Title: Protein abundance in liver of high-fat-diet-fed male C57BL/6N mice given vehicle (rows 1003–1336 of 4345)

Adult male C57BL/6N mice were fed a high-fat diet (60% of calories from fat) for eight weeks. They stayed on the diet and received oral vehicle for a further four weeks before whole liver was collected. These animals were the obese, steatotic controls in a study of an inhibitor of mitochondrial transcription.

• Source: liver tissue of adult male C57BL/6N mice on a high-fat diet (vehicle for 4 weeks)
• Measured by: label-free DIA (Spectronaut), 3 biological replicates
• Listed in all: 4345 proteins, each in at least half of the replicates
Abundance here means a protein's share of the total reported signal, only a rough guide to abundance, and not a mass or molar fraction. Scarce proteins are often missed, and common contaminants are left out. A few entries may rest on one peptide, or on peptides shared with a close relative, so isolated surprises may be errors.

1003. Y-box-binding protein 1 (Ybx1)	0.013%
1004. NADH dehydrogenase [ubiquinone] iron-sulfur protein 4, mitochondrial (Ndufs4)	0.013%
1005. Iron-sulfur cluster assembly enzyme ISCU (Iscu)	0.013%
1006. Ubiquitin carboxyl-terminal hydrolase 5 (Usp5)	0.013%
1007. Kynurenine--oxoglutarate transaminase 1 (Kyat1)	0.013%
1008. Estradiol 17-beta-dehydrogenase 2 (Hsd17b2)	0.013%
1009. Transmembrane protein 19 (Tmem19)	0.013%
1010. Fatty acid-binding protein, adipocyte (Fabp4)	0.013%
1011. 2-Hydroxyacid oxidase 1 (Hao1)	0.013%
1012. FGGY carbohydrate kinase domain-containing protein (Fggy)	0.013%
1013. Intermembrane lipid transfer protein VPS13C (Vps13c)	0.013%
1014. Complex I assembly factor ACAD9, mitochondrial (Acad9)	0.013%
1015. CDGSH iron-sulfur domain-containing protein 2 (Cisd2)	0.013%
1016. Bifunctional 3'-phosphoadenosine 5'-phosphosulfate synthase 2 (Papss2)	0.013%
1017. Small ubiquitin-related modifier 3 (Sumo3)	0.013%
1018. Guanine nucleotide-binding protein G(I)/G(S)/G(T) subunit beta-2 (Gnb2)	0.013%
1019. Tyrosine--tRNA ligase, cytoplasmic (Yars1)	0.013%
1020. 14-3-3 protein theta (Ywhaq)	0.013%
1021. MICOS complex subunit Mic27 (Apool)	0.013%
1022. Acylamino-acid-releasing enzyme (Apeh)	0.013%
1023. Histamine N-methyltransferase (Hnmt)	0.013%
1024. Splicing factor, proline- and glutamine-rich (Sfpq)	0.013%
1025. Translocation protein SEC63 homolog (Sec63)	0.013%
1026. AP-2 complex subunit alpha-2 (Ap2a2)	0.013%
1027. 28 kDa heat- and acid-stable phosphoprotein (Pdap1)	0.013%
1028. Transgelin-2 (Tagln2)	0.013%
1029. Serine/arginine-rich splicing factor 7 (Srsf7)	0.013%
1030. ATPase family AAA domain-containing protein 3A (Atad3a)	0.013%
1031. Importin subunit beta-1 (Kpnb1)	0.013%
1032. Actin-related protein 2/3 complex subunit 5 (Arpc5)	0.013%
1033. Pyrroline-5-carboxylate reductase 3 (Pycr3)	0.013%
1034. Spectrin alpha chain, non-erythrocytic 1 (Sptan1)	0.013%
1035. Eukaryotic translation initiation factor 3 subunit C (Eif3c)	0.013%
1036. Spliceosome RNA helicase Ddx39b (Ddx39b)	0.013%
1037. Glyceraldehyde-3-phosphate dehydrogenase (Gapdhrt2)	0.012%
1038. NADH dehydrogenase [ubiquinone] 1 beta subcomplex subunit 9 (Ndufb9)	0.012%
1039. Centromere protein V (Cenpv)	0.012%
1040. Aromatic-L-amino-acid decarboxylase (Ddc)	0.012%
1041. Large ribosomal subunit protein eL32 (Rpl32)	0.012%
1042. Mannose-binding protein C (Mbl2)	0.012%
1043. EH domain-containing protein 3 (Ehd3)	0.012%
1044. Far upstream element-binding protein 1 (Fubp1)	0.012%
1045. F-actin-capping protein subunit beta (Capzb)	0.012%
1046. General vesicular transport factor p115 (Uso1)	0.012%
1047. Basement membrane-specific heparan sulfate proteoglycan core protein (Hspg2)	0.012%
1048. Estradiol 17-beta-dehydrogenase 11 (Hsd17b11)	0.012%
1049. Cystatin-B (Cstb)	0.012%
1050. Transcriptional activator protein Pur-alpha (Pura)	0.012%
1051. Acyl-protein thioesterase 2 (Lypla2)	0.012%
1052. NADH dehydrogenase [ubiquinone] iron-sulfur protein 6, mitochondrial (Ndufs6)	0.012%
1053. Fatty acid-binding protein 5 (Fabp5)	0.012%
1054. Inositol monophosphatase 1 (Impa1)	0.012%
1055. Pro-cathepsin H (Ctsh)	0.012%
1056. Hydroxyproline dehydrogenase (Prodh2)	0.012%
1057. 26S proteasome non-ATPase regulatory subunit 3 (Psmd3)	0.012%
1058. Pyruvate dehydrogenase E1 component subunit alpha, testis-specific form, mitochondrial (Pdha2)	0.012%
1059. DnaJ homolog subfamily A member 3, mitochondrial (Dnaja3)	0.012%
1060. Vacuolar protein sorting-associated protein 26A (Vps26a)	0.012%
1061. Regulator of microtubule dynamics protein 1 (Rmdn1)	0.012%
1062. Aquaporin-1 (Aqp1)	0.012%
1063. 5-oxoprolinase (Oplah)	0.012%
1064. Caldesmon 1 (Cald1)	0.012%
1065. Kininogen-1 (Kng1)	0.012%
1066. Calcium-regulated heat stable protein 1 (Carhsp1)	0.012%
1067. Small nuclear ribonucleoprotein E (Snrpe)	0.012%
1068. Leukotriene A-4 hydrolase (Lta4h)	0.012%
1069. Haptoglobin (Hp)	0.012%
1070. Ras GTPase-activating protein-binding protein 2 (G3bp2)	0.012%
1071. Eukaryotic translation initiation factor 3 subunit A (Eif3a)	0.012%
1072. Clustered mitochondria protein homolog (Cluh)	0.012%
1073. Lysosome membrane protein 2 (Scarb2)	0.012%
1074. Immunoglobulin kappa constant (Igkc)	0.012%
1075. Lon protease homolog 2, peroxisomal (Lonp2)	0.012%
1076. Tripeptidyl-peptidase 2 (Tpp2)	0.012%
1077. Cytochrome P450 4A14 (Cyp4a14)	0.012%
1078. Solute carrier family 37 (glucose-6-phosphate transporter), member 4 (Slc37a4)	0.012%
1079. Adenylyltransferase and sulfurtransferase MOCS3 (Mocs3)	0.012%
1080. Ide	0.012%
1081. RNA-splicing ligase RtcB homolog (Rtcb)	0.012%
1082. Bifunctional phosphoribosylaminoimidazole carboxylase/phosphoribosylaminoimidazole succinocarboxamide synthetase (Paics)	0.012%
1083. Bax inhibitor 1 (Tmbim6)	0.012%
1084. Clathrin light chain B (Cltb)	0.012%
1085. Eukaryotic peptide chain release factor GTP-binding subunit ERF3A (Gspt1)	0.012%
1086. N-acylneuraminate cytidylyltransferase (Cmas)	0.012%
1087. Bifunctional purine biosynthesis protein ATIC (Atic)	0.012%
1088. Cytochrome b5 type B (Cyb5b)	0.011%
1089. RNA binding motif protein, X-linked-like-1 (Rbmxl1)	0.011%
1090. NHP2-like protein 1 (Snu13)	0.011%
1091. PDZ and LIM domain protein 1 (Pdlim1)	0.011%
1092. Coactosin-like protein (Cotl1)	0.011%
1093. 2-oxo-4-hydroxy-4-carboxy-5-ureidoimidazoline decarboxylase (Urad)	0.011%
1094. NADH dehydrogenase [ubiquinone] 1 beta subcomplex subunit 4 (Ndufb4)	0.011%
1095. 26S proteasome non-ATPase regulatory subunit 11 (Psmd11)	0.011%
1096. Ras GTPase-activating protein-binding protein 1 (G3bp1)	0.011%
1097. RNA-binding protein FUS (Fus)	0.011%
1098. Collagen alpha-1(XIV) chain (Col14a1)	0.011%
1099. Protein NipSnap homolog 3B (Nipsnap3b)	0.011%
1100. ATP-binding cassette sub-family E member 1 (Abce1)	0.011%
1101. Collagen, type VI, alpha 3 (Col6a3)	0.011%
1102. Beta-glucuronidase (Gusb)	0.011%
1103. Rab GDP dissociation inhibitor alpha (Gdi1)	0.011%
1104. Immunoglobulin heavy constant mu (Ighm)	0.011%
1105. Eukaryotic translation initiation factor 4, gamma 1 (Eif4g1)	0.011%
1106. 26S proteasome non-ATPase regulatory subunit 4 (Psmd4)	0.011%
1107. Scavenger receptor class B member 1 (Scarb1)	0.011%
1108. Spermidine synthase (Srm)	0.011%
1109. Cytochrome P450, family 2, subfamily c, polypeptide 67 (Cyp2c67)	0.011%
1110. Cytoplasmic dynein 1 heavy chain 1 (Dync1h1)	0.011%
1111. Prolyl endopeptidase (Prep)	0.011%
1112. Isopentenyl-diphosphate Delta-isomerase 1 (Idi1)	0.011%
1113. Glutathione S-transferase A2 (Gsta2)	0.011%
1114. AP-1 complex subunit beta-1 (Ap1b1)	0.011%
1115. AP-2 complex subunit beta (Ap2b1)	0.011%
1116. Endoplasmic reticulum aminopeptidase 1 (Erap1)	0.011%
1117. Glutathione synthetase (Gss)	0.011%
1118. Methylglutaconyl-CoA hydratase, mitochondrial (Auh)	0.011%
1119. Acyl-CoA dehydrogenase family member 10 (Acad10)	0.011%
1120. 15-hydroxyprostaglandin dehydrogenase [NAD(+)] (Hpgd)	0.011%
1121. Lumican (Lum)	0.011%
1122. Glycine cleavage system H protein, mitochondrial (Gcsh)	0.011%
1123. Ferrochelatase, mitochondrial (Fech)	0.011%
1124. Aminopeptidase N (Anpep)	0.011%
1125. Regulator of microtubule dynamics protein 2 (Rmdn2)	0.011%
1126. 3'(2'),5'-bisphosphate nucleotidase 1 (Bpnt1)	0.011%
1127. Ubiquitin carboxyl-terminal hydrolase 10 (Usp10)	0.011%
1128. Phosphatidylcholine transfer protein (Pctp)	0.011%
1129. Cytochrome P450 3A25 (Cyp3a25)	0.011%
1130. Dipeptidyl peptidase 3 (Dpp3)	0.011%
1131. Epiplakin (Eppk1)	0.011%
1132. Methylthioribose-1-phosphate isomerase (Mri1)	0.011%
1133. Carbonic anhydrase 5A, mitochondrial (Ca5a)	0.011%
1134. Eukaryotic translation initiation factor 3 subunit F (Eif3f)	0.011%
1135. 26S proteasome non-ATPase regulatory subunit 12 (Psmd12)	0.011%
1136. AP-1 complex subunit mu-2 (Ap1m2)	0.011%
1137. Protein FAM83H (Fam83h)	0.011%
1138. Cytochrome P450 4A10 (Cyp4a10)	0.011%
1139. Bleomycin hydrolase (Blmh)	0.011%
1140. Eukaryotic translation initiation factor 1 (Eif1)	0.011%
1141. Thioredoxin domain-containing protein 17 (Txndc17)	0.011%
1142. Ceruloplasmin (Cp)	0.011%
1143. Eukaryotic translation initiation factor 3 subunit J-A (Eif3j1)	0.011%
1144. APOBEC1 complementation factor (A1cf)	0.011%
1145. Eukaryotic translation initiation factor 3 subunit B (Eif3b)	0.011%
1146. Antithrombin-III (Serpinc1)	0.011%
1147. Arginine--tRNA ligase, cytoplasmic (Rars1)	0.011%
1148. Peptidyl-prolyl cis-trans isomerase FKBP3 (Fkbp3)	0.011%
1149. Predicted gene, EG434674 (Slc22a28)	0.011%
1150. Sedoheptulokinase (Shpk)	0.011%
1151. Arsenite methyltransferase (As3mt)	0.011%
1152. Programmed cell death protein 6 (Pdcd6)	0.011%
1153. Hydroxylysine kinase (Hykk)	0.011%
1154. Acetyl-coenzyme A synthetase, cytoplasmic (Acss2)	0.011%
1155. Cytochrome P450 2C70 (Cyp2c70)	0.011%
1156. Integrin beta-1 (Itgb1)	0.011%
1157. Sorcin (Sri)	0.01%
1158. Oxaloacetate tautomerase Fahd2a, mitochondrial (Fahd2a)	0.01%
1159. Asialoglycoprotein receptor 2 (Asgr2)	0.01%
1160. Tumor protein D54 (Tpd52l2)	0.01%
1161. Gap junction beta-1 protein (Gjb1)	0.01%
1162. Coatomer subunit zeta-1 (Copz1)	0.01%
1163. Oligosaccharyltransferase complex subunit OSTC (Ostc)	0.01%
1164. Copine-3 (Cpne3)	0.01%
1165. ELAV-like protein 1 (Elavl1)	0.01%
1166. Interferon inducible GTPase 1C (Iigp1c)	0.01%
1167. Carboxylesterase 1E (Ces1e)	0.01%
1168. Protein LYRIC (Mtdh)	0.01%
1169. 26S proteasome non-ATPase regulatory subunit 8 (Psmd8)	0.01%
1170. NudC domain-containing protein 1 (Nudcd1)	0.01%
1171. Plasminogen (Plg)	0.01%
1172. NAD(P)H-hydrate epimerase (Naxe)	0.01%
1173. 26S proteasome non-ATPase regulatory subunit 9 (Psmd9)	0.01%
1174. Glutamyl aminopeptidase (Enpep)	0.01%
1175. Peptidyl-prolyl cis-trans isomerase FKBP4 (Fkbp4)	0.01%
1176. Hydroxyacid-oxoacid transhydrogenase, mitochondrial (Adhfe1)	0.01%
1177. Lysosomal acid lipase/cholesteryl ester hydrolase (Lipa)	0.01%
1178. Protein transport protein Sec24A (Sec24a)	0.01%
1179. Glutathione S-transferase Mu 4 (Gstm7)	0.01%
1180. Transmembrane emp24 domain-containing protein 4 (Tmed4)	0.01%
1181. Guanine nucleotide-binding protein G(I)/G(S)/G(O) subunit gamma-5 (Gng5)	0.01%
1182. Coatomer subunit beta (Copb1)	0.01%
1183. TAR DNA-binding protein 43 (Tardbp)	0.01%
1184. Iodotyrosine deiodinase 1 (Iyd)	0.01%
1185. Activator of 90 kDa heat shock protein ATPase homolog 1 (Ahsa1)	0.01%
1186. Serine--tRNA ligase, cytoplasmic (Sars1)	0.01%
1187. Pre-mRNA-processing factor 39 (Prpf39)	0.01%
1188. Steroid receptor RNA activator 1 (Sra1)	0.01%
1189. Elongin-B (Elob)	0.01%
1190. Cysteine--tRNA ligase, cytoplasmic (Cars1)	0.01%
1191. Protein C19orf12 homolog (Q8WUR0)	0.01%
1192. Protein phosphatase 1B (Ppm1b)	0.01%
1193. Apolipoprotein C-III (Apoc3)	0.01%
1194. Complex I assembly factor TIMMDC1, mitochondrial (Timmdc1)	0.01%
1195. Malonyl-CoA decarboxylase, mitochondrial (Mlycd)	0.01%
1196. Transcription intermediary factor 1-beta (Trim28)	0.01%
1197. Death-associated protein 1 (Dap)	0.01%
1198. Sulfide:quinone oxidoreductase, mitochondrial (Sqor)	0.0099%
1199. 26S proteasome regulatory subunit 10B (Psmc6)	0.0099%
1200. Leukotriene-B4 omega-hydroxylase 3 (Cyp4f14)	0.0099%
1201. Lysophospholipid acyltransferase 5 (Lpcat3)	0.0099%
1202. Small nuclear ribonucleoprotein Sm D2 (Snrpd2)	0.0099%
1203. Orexin receptor type 2 (Hcrtr2)	0.0099%
1204. Gephyrin (Gphn)	0.0099%
1205. Ran-specific GTPase-activating protein (Ranbp1)	0.0099%
1206. Monoglyceride lipase (Mgll)	0.0099%
1207. Ubiquitin-fold modifier 1 (Ufm1)	0.0099%
1208. 3 beta-hydroxysteroid dehydrogenase type 7 (Hsd3b7)	0.0098%
1209. T-complex protein 1 subunit epsilon (Cct5)	0.0098%
1210. Golgi reassembly-stacking protein 2 (Gorasp2)	0.0098%
1211. Derlin-1 (Derl1)	0.0098%
1212. Ras-related protein Rab-1A (Rab1a)	0.0098%
1213. BOS complex subunit NOMO1 (Nomo1)	0.0098%
1214. Ceramide synthase 2 (Cers2)	0.0098%
1215. Transcription factor A, mitochondrial (Tfam)	0.0098%
1216. Protein SEC13 homolog (Sec13)	0.0098%
1217. Protein S100-A10 (S100a10)	0.0098%
1218. Phenylalanine--tRNA ligase alpha subunit (Farsa)	0.0098%
1219. Signal peptidase complex catalytic subunit SEC11A (Sec11a)	0.0098%
1220. Epidermal growth factor receptor (Egfr)	0.0098%
1221. Pyruvate dehydrogenase protein X component, mitochondrial (Pdhx)	0.0097%
1222. Endoplasmic reticulum resident protein 29 (Erp29)	0.0097%
1223. Asparagine--tRNA ligase, cytoplasmic (Nars1)	0.0097%
1224. Filamin-A (Flna)	0.0097%
1225. Ras-related protein Rab-10 (Rab10)	0.0097%
1226. Glutamine--tRNA ligase (Qars1)	0.0097%
1227. Collagen alpha-2(VI) chain (Col6a2)	0.0097%
1228. Twinfilin-1 (Twf1)	0.0097%
1229. F-actin-capping protein subunit alpha (Capza1)	0.0096%
1230. DnaJ homolog subfamily A member 2 (Dnaja2)	0.0096%
1231. Multiple coagulation factor deficiency protein 2 homolog (Mcfd2)	0.0096%
1232. EH domain-containing protein 1 (Ehd1)	0.0096%
1233. Actin-related protein 2/3 complex subunit 2 (Arpc2)	0.0095%
1234. 60 kDa lysophospholipase (Aspg)	0.0095%
1235. ADP-ribosylation factor 5 (Arf5)	0.0095%
1236. Carbonic anhydrase 1 (Ca1)	0.0095%
1237. Constitutive coactivator of PPAR-gamma-like protein 1 (FAM120A)	0.0095%
1238. Glutathione reductase, mitochondrial (Gsr)	0.0095%
1239. Phosphoacetylglucosamine mutase (Pgm3)	0.0094%
1240. Mitogen-activated protein kinase kinase kinase 6 (Map3k6)	0.0094%
1241. H-2 class I histocompatibility antigen, Q10 alpha chain (H2-Q10)	0.0094%
1242. Succinate dehydrogenase cytochrome b560 subunit, mitochondrial (Sdhc)	0.0094%
1243. Transmembrane protein 74 (Tmem74)	0.0094%
1244. Very-long-chain (3R)-3-hydroxyacyl-CoA dehydratase 3 (Hacd3)	0.0094%
1245. Ubiquitin carboxyl-terminal hydrolase 14 (Usp14)	0.0094%
1246. Vacuolar protein sorting-associated protein 35 (Vps35)	0.0094%
1247. Lamin-B1 (Lmnb1)	0.0093%
1248. Barrier-to-autointegration factor (Banf1)	0.0093%
1249. Fetuin-B (Fetub)	0.0093%
1250. Collagen alpha-1(VI) chain (Col6a1)	0.0093%
1251. ATP-dependent (S)-NAD(P)H-hydrate dehydratase (Naxd)	0.0093%
1252. 2-oxoadipate dehydrogenase complex component E1 (Dhtkd1)	0.0093%
1253. Dynamin-like GTPase OPA1, mitochondrial (Opa1)	0.0093%
1254. MICOS complex subunit Mic26 (Apoo)	0.0093%
1255. TFG protein (Tfg)	0.0093%
1256. Threonine synthase-like 2 (Thnsl2)	0.0093%
1257. Protein MIX23 (Mix23)	0.0093%
1258. Mitochondrial-processing peptidase subunit beta (Pmpcb)	0.0092%
1259. Small ribosomal subunit protein mS34 (Mrps34)	0.0092%
1260. Matrin-3 (Matr3)	0.0092%
1261. Prolargin (Prelp)	0.0092%
1262. Eukaryotic translation initiation factor 5 (Eif5)	0.0092%
1263. ATP synthase F(0) complex subunit j, mitochondrial (Atp5mj)	0.0092%
1264. Histidine--tRNA ligase, cytoplasmic (Hars1)	0.0092%
1265. Tripeptidyl-peptidase 1 (Tpp1)	0.0092%
1266. Phosphatidylinositol-3-phosphatase SAC1 (Sacm1l)	0.0092%
1267. Mtx1	0.0092%
1268. Septin-7 (Septin7)	0.0092%
1269. Alpha-soluble NSF attachment protein (Napa)	0.0091%
1270. Ras-related protein Rab-18 (Rab18)	0.0091%
1271. Heterogeneous nuclear ribonucleoprotein A1 (Hnrnpa1)	0.0091%
1272. CD166 antigen (Alcam)	0.0091%
1273. Catenin beta-1 (Ctnnb1)	0.0091%
1274. Leucine--tRNA ligase, cytoplasmic (Lars1)	0.009%
1275. Etoposide-induced protein 2.4 (Ei24)	0.009%
1276. Calponin-3 (Cnn3)	0.009%
1277. Acid ceramidase (Asah1)	0.009%
1278. Calcium load-activated calcium channel (Tmco1)	0.009%
1279. 5'(3')-deoxyribonucleotidase, cytosolic type (Nt5c)	0.009%
1280. Nuclear ubiquitous casein and cyclin-dependent kinase substrate 1 (Nucks1)	0.009%
1281. Guanine nucleotide-exchange factor SEC12 (Preb)	0.009%
1282. Desmin (Des)	0.0089%
1283. Glutaredoxin-related protein 5, mitochondrial (Glrx5)	0.0089%
1284. Hexokinase-2 (Hk2)	0.0089%
1285. Frataxin, mitochondrial (Fxn)	0.0089%
1286. Glucose-6-phosphatase catalytic subunit 1 (G6pc1)	0.0089%
1287. NPC intracellular cholesterol transporter 2 (Npc2)	0.0089%
1288. Aminoacyl tRNA synthase complex-interacting multifunctional protein 1 (Aimp1)	0.0089%
1289. Transmembrane emp24 domain-containing protein 5 (Tmed5)	0.0089%
1290. Talin 2 (Tln2)	0.0088%
1291. Annexin A2 (Anxa2)	0.0088%
1292. Mitochondrial import inner membrane translocase subunit TIM44 (Timm44)	0.0088%
1293. ATP-dependent RNA helicase DDX1 (Ddx1)	0.0088%
1294. Mannose-1-phosphate guanylyltransferase catalytic subunit beta (Gmppb)	0.0088%
1295. Synaptojanin-2-binding protein (Synj2bp)	0.0088%
1296. Calcium-independent phospholipase A2-gamma (Pnpla8)	0.0088%
1297. Alpha-2-HS-glycoprotein (Ahsg)	0.0088%
1298. Sorting nexin-3 (Snx3)	0.0088%
1299. Very-long-chain (3R)-3-hydroxyacyl-CoA dehydratase 2 (Hacd2)	0.0088%
1300. SEC24 homolog C, COPII coat complex component (Sec24c)	0.0087%
1301. DNA damage-binding protein 1 (Ddb1)	0.0087%
1302. Thioredoxin reductase 2, mitochondrial (Txnrd2)	0.0086%
1303. Retinol dehydrogenase 11 (Rdh11)	0.0086%
1304. Fragile X messenger ribonucleoprotein 1 (Fmr1)	0.0086%
1305. Moesin (Msn)	0.0086%
1306. Mitochondrial import inner membrane translocase subunit Tim8 B (Timm8b)	0.0086%
1307. Cytochrome P450 7B1 (Cyp7b1)	0.0085%
1308. Protein S100-A11 (S100a11)	0.0085%
1309. Sorting nexin-2 (Snx2)	0.0085%
1310. Coronin-1B (Coro1b)	0.0085%
1311. eIF5-mimic protein 2 (Bzw1)	0.0085%
1312. 26S proteasome non-ATPase regulatory subunit 14 (Psmd14)	0.0084%
1313. Peroxiredoxin-like 2A (Prxl2a)	0.0084%
1314. Spectrin beta chain (Sptbn2)	0.0084%
1315. Microtubule-associated protein 4 (Map4)	0.0084%
1316. Haloacid dehalogenase-like hydrolase domain-containing protein 3 (Hdhd3)	0.0083%
1317. Mitochondrial import inner membrane translocase subunit Tim9 (Timm9)	0.0083%
1318. Prolow-density lipoprotein receptor-related protein 1 (Lrp1)	0.0083%
1319. DnaJ homolog subfamily B member 11 (Dnajb11)	0.0083%
1320. Signal peptidase complex subunit 3 (Spcs3)	0.0083%
1321. Long-chain-fatty-acid--CoA ligase 6 (Acsl6)	0.0083%
1322. Acyl-CoA 6-desaturase (Fads2)	0.0083%
1323. Voltage-gated monoatomic cation channel TMEM109 (Tmem109)	0.0082%
1324. Arylamine N-acetyltransferase 2 (Nat2)	0.0082%
1325. Catenin alpha-1 (Ctnna1)	0.0082%
1326. Protein MAL2 (Mal2)	0.0082%
1327. Cell division control protein 42 homolog (Cdc42)	0.0082%
1328. Proteasome subunit beta type-5 (Psmb5)	0.0082%
1329. Programmed cell death 6-interacting protein (Pdcd6ip)	0.0082%
1330. Signal peptidase complex subunit 1 (Spcs1)	0.0082%
1331. Band 3 anion transport protein (Slc4a1)	0.0081%
1332. DnaJ homolog subfamily C member 3 (Dnajc3)	0.0081%
1333. ATP-dependent RNA helicase DDX3X (Ddx3x)	0.0081%
1334. Disks large homolog 1 (Dlg1)	0.0081%
1335. Filamin-B (Flnb)	0.0081%
1336. CXXC motif containing zinc binding protein (Czib)	0.0081%